== Orcokinin, GEO08248p1 in Drosophila melanogaster ==

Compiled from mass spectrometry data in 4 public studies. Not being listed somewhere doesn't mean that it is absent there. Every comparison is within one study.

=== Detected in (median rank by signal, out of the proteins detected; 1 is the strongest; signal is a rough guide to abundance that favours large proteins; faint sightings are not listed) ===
- prepupa [#2500 of 6900 (1 study)]
- larva [#2500 of 5000 (1 study)]
- head [#2700 of 5300 (3 studies, 1800 to 2800)]